bmrU (Putative lipid kinase BmrU), Bacillus subtilis

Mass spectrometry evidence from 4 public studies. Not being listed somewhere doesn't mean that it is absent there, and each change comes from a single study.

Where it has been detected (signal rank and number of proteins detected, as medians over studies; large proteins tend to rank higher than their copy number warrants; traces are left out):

spores | #530 of 1300 (1 study)
spores and germinating cells | #660 of 1500 (1 study)
pellicle biofilm | #1600 of 2500 (1 study)

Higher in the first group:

transition phase vs late exponential phase, ymcA deletion [Bacillus subtilis 168 cells grown in LB]: 4.5× (n=4)
transition phase vs late exponential phase, (p)ppGpp0 mutant [Bacillus subtilis 168 cells grown in LB]: 12× (n=4)
transition phase vs late exponential phase, (p)ppGpp0 ymcA double mutant [Bacillus subtilis 168 cells grown in LB]: 6.6× (n=4)

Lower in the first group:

20 h vs 8 h of biofilm growth [pellicle biofilm of Bacillus subtilis NCIB 3610]: 3.2× (n=3)